Title: Transmembrane p24 trafficking protein 3 (TMED3) in Bos taurus [A0A3Q1LXI8]

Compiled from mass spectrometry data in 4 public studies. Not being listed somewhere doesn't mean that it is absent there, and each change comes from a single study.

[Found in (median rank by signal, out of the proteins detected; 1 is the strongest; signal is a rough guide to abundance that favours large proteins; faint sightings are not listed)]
  embryo [#670 of 1700 (1 study)]
  myoblasts [#1400 of 4800 (1 study)]
  8-12 cell embryo [#890 of 1600 (1 study)]
  4-6 cell embryo [#1100 of 1600 (1 study)]
  testis [#2000 of 4400 (1 study)]

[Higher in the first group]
  primary bovine myoblast lines derived from skeletal muscle and expanded in culture | conventional differentiation medium vs undifferentiated myoblasts in myoblast medium | 1.6x (n=2)

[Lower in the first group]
  pools of 4 in vivo-developed embryos from Holstein donor cows | blastocyst vs 8-12 cell stage | 5.5x (n=4)